# LysM domain-containing protein (VIT_18s0001g03080), Vitis vinifera

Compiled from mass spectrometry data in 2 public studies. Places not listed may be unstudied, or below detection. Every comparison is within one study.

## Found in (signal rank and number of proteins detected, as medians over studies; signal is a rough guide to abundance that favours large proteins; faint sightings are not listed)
  berry mesocarp [rank 590 of 1400 (1 study)]
  leaf petiole [rank 1200 of 3900 (1 study)]
  young leaf [rank 1200 of 2400 (1 study)]
  leaf [rank 1200 of 2300 (1 study)]
  leaf petiole (Vitis vinifera with Grapevine red blotch virus) [rank 1700 of 4000 (1 study)]
  young leaf (Vitis vinifera with Grapevine red blotch virus) [rank 1300 of 2400 (1 study)]
  leaf (Vitis vinifera with Grapevine red blotch virus) [rank 1600 of 2400 (1 study)]

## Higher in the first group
  berry mesocarp of Niagara Rosada grapevine | post-veraison vs pre-veraison | 2× (n=3)
  berry mesocarp of Niagara Rosada grapevine | post-veraison vs veraison | 1.7× (n=3)